Title: chaC (Glutathione-specific gamma-glutamylcyclotransferase) in Escherichia coli

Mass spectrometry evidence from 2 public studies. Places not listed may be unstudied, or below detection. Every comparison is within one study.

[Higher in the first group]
• uropathogenic Escherichia coli CFT073 cells grown in MOPS glucose minimal medium; fur deletion vs wild type, anaerobic growth: 2.3x (n=3)

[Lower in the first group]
• Escherichia coli clinical strain B36 cells; human serum vs RPMI medium, 2 h: 2.6x (n=6)
• Escherichia coli clinical strain MS14384 cells; human serum vs RPMI medium, 2 h: 2.1x (n=6)